**Probable thionin-2.4 (At1g66100) in Arabidopsis thaliana**

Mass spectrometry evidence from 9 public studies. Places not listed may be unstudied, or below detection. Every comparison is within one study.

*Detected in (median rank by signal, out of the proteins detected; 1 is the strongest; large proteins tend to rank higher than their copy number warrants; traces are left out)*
leaf epidermis | rank 540 of 3700 (1 study)
leaf epidermis (Arabidopsis thaliana with Fusarium graminearum) | rank 630 of 3600 (1 study)
leaf | rank 960 of 3200 (3 studies, 630 to 1800)
shoot | rank 2300 of 3700 (1 study)
rosette | rank 2700 of 4600 (2 studies, 2200 to 3300)

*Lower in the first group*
leaves of 28-day-old Arabidopsis thaliana plants; pNHP2 line vs wild type: 1.6x (n=3)
seedlings of Arabidopsis thaliana Col-0; gun1-101 clpc1 double mutant (20 days) vs wild type (11 days): 2.6x (n=3)